**Polyketide synthase PksN (pksN) in Bacillus subtilis [O31782]**

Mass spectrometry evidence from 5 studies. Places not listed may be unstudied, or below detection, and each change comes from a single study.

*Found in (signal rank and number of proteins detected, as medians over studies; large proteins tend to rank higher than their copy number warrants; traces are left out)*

- pellicle biofilm: #380 of 2500 (1 study)
- spores: #370 of 1300 (1 study)
- cultured cells: #1200 of 1900 (2 studies, 1100 to 1400)

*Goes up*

- Bacillus subtilis PY79 cells with clean deletion of rsbRA-rsbS and all other stressosome components; 3% ethanol (60 min) vs untreated, in stressosome deletion strain: 1.8x (n=3)
- pellicle biofilm of Bacillus subtilis NCIB 3610; 20 h vs 8 h of biofilm growth: 2.5x (n=3)
- pellicle biofilm of Bacillus subtilis NCIB 3610; 32 h vs 8 h of biofilm growth: 1.5x (n=3)